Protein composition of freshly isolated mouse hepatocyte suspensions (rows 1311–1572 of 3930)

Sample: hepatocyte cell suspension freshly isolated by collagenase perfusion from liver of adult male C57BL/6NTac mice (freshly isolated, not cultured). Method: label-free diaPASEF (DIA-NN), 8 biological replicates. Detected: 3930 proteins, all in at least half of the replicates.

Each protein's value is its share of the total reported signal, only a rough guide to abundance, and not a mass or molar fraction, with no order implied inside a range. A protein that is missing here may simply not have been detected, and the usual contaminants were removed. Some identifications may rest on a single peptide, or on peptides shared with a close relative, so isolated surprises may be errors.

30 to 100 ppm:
gene	protein
A2m	Alpha-2-macroglobulin-P
Aass	Alpha-aminoadipic semialdehyde synthase, mitochondrial
Abcb11	Bile salt export pump
Abhd11	sn-1-specific diacylglycerol lipase ABHD11
Acat2	Acetyl-CoA acetyltransferase, cytosolic
Acly	ATP-citrate synthase
Acot13	Acyl-coenzyme A thioesterase 13
Acox3	Peroxisomal acyl-coenzyme A oxidase 3
Acsf2	Medium-chain acyl-CoA ligase ACSF2, mitochondrial
Acss2	Acetyl-coenzyme A synthetase, cytoplasmic
Ahctf1	Protein ELYS
Airim	AFG2-interacting ribosome maturation factor
Akap8	A-kinase anchor protein 8
Aldh5a1	Succinate-semialdehyde dehydrogenase, mitochondrial
Anxa4	Annexin A4
Apof	Apolipoprotein F
Apool	MICOS complex subunit Mic27
Arglu1	Arginine and glutamate-rich protein 1
Arpin	Arpin
Aspdh	Aspartate dehydrogenase domain-containing protein
Atad3a	ATPase family AAA domain-containing protein 3A
Atxn2	Ataxin-2
B1ARW8	Uncharacterized protein C1orf122 homolog
Baat	Bile acid-CoA:amino acid N-acyltransferase
Bag4	BAG family molecular chaperone regulator 4
Bloc1s4	Biogenesis of lysosome-related organelles complex 1 subunit 4
Bola3	BolA-like protein 3
Brk1	Protein BRICK1
Bsdc1	BSD domain-containing protein 1
C3	Complement C3
Ca5a	Carbonic anhydrase 5A, mitochondrial
Casp7	Caspase-7
Cavin2	Caveolae-associated protein 2
Ccdc6	Coiled-coil domain-containing protein 6
Ccdc86	Coiled-coil domain-containing protein 86
Ccs	Copper chaperone for superoxide dismutase
Cct3	T-complex protein 1 subunit gamma
Cct8	T-complex protein 1 subunit theta
Cd2bp2	CD2 antigen cytoplasmic tail-binding protein 2
Cdc34	Ubiquitin-conjugating enzyme E2 R1
Cdc42ep1	Cdc42 effector protein 1
Cdc5l	Cell division cycle 5-like protein
Cdk5rap3	CDK5 regulatory subunit-associated protein 3
Cdkn2c	Cyclin-dependent kinase 4 inhibitor C
Cebpb	CCAAT/enhancer-binding protein beta
Cept1	Choline/ethanolaminephosphotransferase 1
Chchd5	Coiled-coil-helix-coiled-coil-helix domain-containing protein 5
Chtop	Chromatin target of PRMT1 protein
Ciao2b	Cytosolic iron-sulfur assembly component 2B
Ckap4	Cytoskeleton-associated protein 4
Clpp	ATP-dependent Clp protease proteolytic subunit, mitochondrial
Cltc	Clathrin heavy chain 1
Copa	Coatomer subunit alpha
Cox19	Cytochrome c oxidase assembly protein COX19
Creg1	Protein CREG1
Csrp3	Cysteine and glycine-rich protein 3
Cstb	Cystatin-B
Cyp2c23	Cytochrome P450 2C44
Cyp2c37/Cyp2c54/Cyp2c50	Cytochrome P450 2C37
Cyp4v2	Cytochrome P450 4V2
Ddost	Dolichyl-diphosphooligosaccharide--protein glycosyltransferase 48 kDa subunit
Ddx21	Nucleolar RNA helicase 2
Ddx3x	ATP-dependent RNA helicase DDX3X
Des	Desmin
Dffa	DNA fragmentation factor subunit alpha
Dhrs4	Dehydrogenase/reductase SDR family member 4
Dnaja3	DnaJ homolog subfamily A member 3, mitochondrial
Dnajc12	DnaJ homolog subfamily C member 12
Dnajc5	DnaJ homolog subfamily C member 5
Dnajc8	DnaJ homolog subfamily C member 8
Dnttip2	Deoxynucleotidyltransferase terminal-interacting protein 2
Dohh	Deoxyhypusine hydroxylase
Dpf2	Zinc finger protein ubi-d4
Dsc2	Desmocollin-2
Eif1ax	Eukaryotic translation initiation factor 1A, X-chromosomal
Eif3c	Eukaryotic translation initiation factor 3 subunit C
Eif3g	Eukaryotic translation initiation factor 3 subunit G
Eif3k	Eukaryotic translation initiation factor 3 subunit K
Eif4e	Eukaryotic translation initiation factor 4E
Eif5b	Eukaryotic translation initiation factor 5B
Eloa	Elongin-A
Endog	Endonuclease G, mitochondrial
Epb41	Protein 4.1
Eps15	Epidermal growth factor receptor substrate 15
Eps15l1	Epidermal growth factor receptor substrate 15-like 1
Eps8l2	Epidermal growth factor receptor kinase substrate 8-like protein 2
Fahd1	Oxaloacetate tautomerase FAHD1, mitochondrial
Fas	Tumor necrosis factor receptor superfamily member 6
Fdps	Farnesyl pyrophosphate synthase
Fggy	FGGY carbohydrate kinase domain-containing protein
Fn1	Fibronectin
Galns	N-acetylgalactosamine-6-sulfatase
Gamt	Guanidinoacetate N-methyltransferase
Gchfr	GTP cyclohydrolase 1 feedback regulatory protein
Gdi2	Rab GDP dissociation inhibitor beta
Ggact	Gamma-glutamylaminecyclotransferase
Ggh	Gamma-glutamyl hydrolase
Gid8	Glucose-induced degradation protein 8 homolog
Golga4	Golgin subfamily A member 4
Gpalpp1	GPALPP motifs-containing protein 1
Gpi	Glucose-6-phosphate isomerase
Gspt1	Eukaryotic peptide chain release factor GTP-binding subunit ERF3A
H2-T23	H-2 class I histocompatibility antigen, D-37 alpha chain
H3c2	Histone H3.2
Hao1	2-Hydroxyacid oxidase 1
Hgd	Homogentisate 1,2-dioxygenase
Hsd17b13	17-beta-hydroxysteroid dehydrogenase 13
Hsd17b8	(3R)-3-hydroxyacyl-CoA dehydrogenase
Hsdl2	Hydroxysteroid dehydrogenase-like protein 2
Impa1	Inositol monophosphatase 1
Insr	Insulin receptor
Irgq	Immunity-related GTPase family Q protein
Isoc2a	Isochorismatase domain-containing protein 2A
Khdrbs3	KH domain-containing, RNA-binding, signal transduction-associated protein 3
Kpnb1	Importin subunit beta-1
Ktn1	Kinectin
Lactb	Serine beta-lactamase-like protein LACTB, mitochondrial
Larp1	La-related protein 1
Larp4b	La-related protein 4B
Lemd2	LEM domain-containing protein 2
Lias	Lipoyl synthase, mitochondrial
Limd1	LIM domain-containing protein 1
Macrod1	ADP-ribose glycohydrolase MACROD1
Macroh2a1	Core histone macro-H2A.1
Malsu1	Mitochondrial assembly of ribosomal large subunit protein 1
Mbd3	Methyl-CpG-binding domain protein 3
Mbl1	Mannose-binding protein A
Mccc1	Methylcrotonoyl-CoA carboxylase subunit alpha, mitochondrial
Mcrip1	Mapk-regulated corepressor-interacting protein 1
Mdp1	Magnesium-dependent phosphatase 1
Med30	Mediator of RNA polymerase II transcription subunit 30
Metap2	Methionine aminopeptidase 2
Mfap1a/Mfap1b	Microfibrillar-associated protein 1A
Mindy1	Ubiquitin carboxyl-terminal hydrolase MINDY-1
Mocs3	Adenylyltransferase and sulfurtransferase MOCS3
Mrpl32	Large ribosomal subunit protein bL32m
Mrpl52	Large ribosomal subunit protein mL52
Msrb2	Methionine-R-sulfoxide reductase B2, mitochondrial
Mtarc1	Mitochondrial amidoxime-reducing component 1
Myo18a	Unconventional myosin-XVIIIa
Nagpa	N-acetylglucosamine-1-phosphodiester alpha-N-acetylglucosaminidase
Nampt	Nicotinamide phosphoribosyltransferase
Napa	Alpha-soluble NSF attachment protein
Naxe	NAD(P)H-hydrate epimerase
Ncstn	Nicastrin
Ndufc2	NADH dehydrogenase [ubiquinone] 1 subunit C2
Necap1	Adaptin ear-binding coat-associated protein 1
Nectin1	Nectin-1
Nelfe	Negative elongation factor E
Nenf	Neudesin
Ngrn	Neugrin
Nhlrc3	NHL repeat-containing protein 3
Nhsl3	NHS-like protein 3
Nit1	Deaminated glutathione amidase
Nptn	Neuroplastin
Nras/Hras	GTPase NRas
Opa1	Dynamin-like GTPase OPA1, mitochondrial
Oplah	5-oxoprolinase
Pa2g4	Proliferation-associated protein 2G4
Pabpn1	Polyadenylate-binding protein 2
Pafah1b3	Platelet-activating factor acetylhydrolase IB subunit alpha1
Pdha1	Pyruvate dehydrogenase E1 component subunit alpha, somatic form, mitochondrial
Pdzk1	Na(+)/H(+) exchange regulatory cofactor NHE-RF3
Pet117	Protein PET117 homolog, mitochondrial
Pir	Pirin
Plxnb2	Plexin-B2
Pml	Protein PML
Pomp	Proteasome maturation protein
Ppl	Periplakin
Ppp6r3	Serine/threonine-protein phosphatase 6 regulatory subunit 3
Proser2	Proline and serine-rich protein 2
Psmd1	26S proteasome non-ATPase regulatory subunit 1
Psmd11	26S proteasome non-ATPase regulatory subunit 11
Psmd2	26S proteasome non-ATPase regulatory subunit 2
Psmd7	26S proteasome non-ATPase regulatory subunit 7
Psme3ip1	PSME3-interacting protein
Pura	Transcriptional activator protein Pur-alpha
Q8C3W1	Uncharacterized protein C1orf198 homolog
Q91Z58	Uncharacterized protein C6orf132 homolog
Qprt	Nicotinate-nucleotide pyrophosphorylase [carboxylating]
Rab5a	Ras-related protein Rab-5A
Rac1	Ras-related C3 botulinum toxin substrate 1
Rad23a/Rad23b	UV excision repair protein RAD23 homolog A
Ranbp2	E3 SUMO-protein ligase RanBP2
Rangap1	Ran GTPase-activating protein 1
Rbm4b	RNA-binding protein 4B
Rilp	Rab-interacting lysosomal protein
Rmdn2	Regulator of microtubule dynamics protein 2
Rpl10a	Large ribosomal subunit protein uL1
Rpl18	Large ribosomal subunit protein eL18
Rpl22l1	Ribosomal protein eL22-like 1
Rpl23a	Large ribosomal subunit protein uL23
Rpl29	Large ribosomal subunit protein eL29
Rpl30	Large ribosomal subunit protein eL30
Rpl6	Large ribosomal subunit protein eL6
Rpn1	Dolichyl-diphosphooligosaccharide--protein glycosyltransferase subunit 1
Rpn2	Dolichyl-diphosphooligosaccharide--protein glycosyltransferase subunit 2
Rps15a	Small ribosomal subunit protein uS8
Rps6	Small ribosomal subunit protein eS6
Rrp1	Ribosomal RNA processing protein 1 homolog A
Rrp15	RRP15-like protein
Rsl1d1	Ribosomal L1 domain-containing protein 1
Rtn3	Reticulon-3
RTRAF	RNA transcription, translation and transport factor protein
Scfd1	Sec1 family domain-containing protein 1
Sds	L-serine dehydratase/L-threonine deaminase
Sec14l4	SEC14-like protein 4
Sec16b	Protein transport protein Sec16B
Sec23a	Protein transport protein Sec23A
Sec62	Translocation protein SEC62
Selenos	Selenoprotein S
Septin9	Septin-9
Sigirr	Single Ig IL-1-related receptor
Slc22a7	Solute carrier family 22 member 7
Slc25a20	Mitochondrial carnitine/acylcarnitine carrier protein
Slc3a2	Amino acid transporter heavy chain SLC3A2
Slc7a6os	Probable RNA polymerase II nuclear localization protein SLC7A6OS
Slco1b2	Solute carrier organic anion transporter family member 1B2
Slmap	Sarcolemmal membrane-associated protein
Smarca2	SWI/SNF-related matrix-associated actin-dependent regulator of chromatin subfamily A member 2
Snrpc	U1 small nuclear ribonucleoprotein C
Spcs2	Signal peptidase complex subunit 2
Srprb	Signal recognition particle receptor subunit beta
Srsf10	Serine/arginine-rich splicing factor 10
Stim1	Stromal interaction molecule 1
Stk24	Serine/threonine-protein kinase 24
Stoml2	Stomatin-like protein 2, mitochondrial
Stx6	Syntaxin-6
Sult1d1	Sulfotransferase 1 family member D1
Svil	Supervillin
Taldo1	Transaldolase
Tmed4	Transmembrane emp24 domain-containing protein 4
Tmf1	TATA element modulatory factor
Tra2b	Transformer-2 protein homolog beta
Trap1	Heat shock protein 75 kDa, mitochondrial
Tsc22d3	TSC22 domain family protein 3
Ttc32	Tetratricopeptide repeat protein 32
Ttc38	Tetratricopeptide repeat protein 38
Ttc39c	Tetratricopeptide repeat protein 39C
Ttpa	Alpha-tocopherol transfer protein
Tubb3	Tubulin beta-3 chain
Txlng	Gamma-taxilin
Tymp	Thymidine phosphorylase
Ubac1	Ubiquitin-associated domain-containing protein 1
Ubap2	Ubiquitin-associated protein 2
Ube2g1	Ubiquitin-conjugating enzyme E2 G1
Ube2k	Ubiquitin-conjugating enzyme E2 K
Ube2v1/Ube2v2	Ubiquitin-conjugating enzyme E2 variant 1
Ubl7	Ubiquitin-like protein 7
Ugdh	UDP-glucose 6-dehydrogenase
Uqcr11	Cytochrome b-c1 complex subunit 10
Use1	Vesicle transport protein USE1
Usp14	Ubiquitin carboxyl-terminal hydrolase 14
Usp5	Ubiquitin carboxyl-terminal hydrolase 5
Vma21	Vacuolar ATPase assembly integral membrane protein Vma21
Wipf3	WAS/WASL-interacting protein family member 3
Xdh	Xanthine dehydrogenase/oxidase
Yars1	Tyrosine--tRNA ligase, cytoplasmic
Ythdf3	YTH domain-containing family protein 3
Zbp1	Z-DNA-binding protein 1
Znf148	Zinc finger protein 148
Znf593	Zinc finger protein 593